Heat shock protein 23 (Hsp23), Drosophila melanogaster

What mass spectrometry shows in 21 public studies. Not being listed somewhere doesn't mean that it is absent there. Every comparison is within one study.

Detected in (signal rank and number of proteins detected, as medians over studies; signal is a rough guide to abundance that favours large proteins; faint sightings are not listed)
* testis	#25 of 5700 (1 study)
* flight muscle	#74 of 2200 (1 study)
* prepupa	#280 of 6900 (1 study)
* head	#250 of 4600 (4 studies, 190 to 490)
* whole body	#580 of 4900 (2 studies, 430 to 730)
* larva	#870 of 5100 (2 studies, 380 to 1400)
* S2 cells (Drosophila melanogaster with Cricket paralysis virus)	#570 of 1400 (1 study)
* S2 cells	#640 of 1400 (1 study)
* midgut	#1000 of 2400 (1 study)
* preblastoderm embryo extract	#1600 of 2500 (1 study)

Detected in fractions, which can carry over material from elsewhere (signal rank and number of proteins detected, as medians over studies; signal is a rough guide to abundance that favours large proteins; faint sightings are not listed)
* Kc167 cells, nucleus	#120 of 3600 (1 study)
* brain, mitochondria	#87 of 2000 (1 study)
* L2-4 cells, cytoplasm	#600 of 3300 (1 study)

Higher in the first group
* salm knockdown vs wild type [indirect flight muscles of adult Drosophila melanogaster]: 2.9-fold (n=2)
* 0 h RPF vs -4 h RPF [midguts of w1118 Drosophila melanogaster animals]: 4-fold (n=4)
* Piwi knockdown vs EGFP control knockdown [chromatin-enriched fraction of Drosophila ovarian somatic cells (OSCs)]: 2-fold (n=3)

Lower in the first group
* POLγ exonuclease-deficient mtDNA mutator vs tamas wild-type control [fat body of third instar Drosophila melanogaster larvae]: 4.2-fold (n=4)
* RpS3 heterozygous mutant vs wild type [wing imaginal discs of third-instar larvae of Drosophila melanogaster]: 3.4-fold (n=3)

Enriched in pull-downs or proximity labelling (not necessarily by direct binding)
* H2A.Z-FlagHA pull-down vs control pull-down [anti-FLAG pull-downs from Drosophila melanogaster ovaries]: quantified only in H2A.Z bait (n=3)
* FLAG-dIntS13 wild-type pull-down vs naive cells pull-down [anti-FLAG pull-downs from nuclear extracts of Drosophila S2 cells]: 10-fold (n=3)
* SmD3::HA pull-down vs no-tag control [anti-HA pull-downs from wing imaginal discs of third-instar Drosophila melanogaster larvae]: 11-fold (n=4)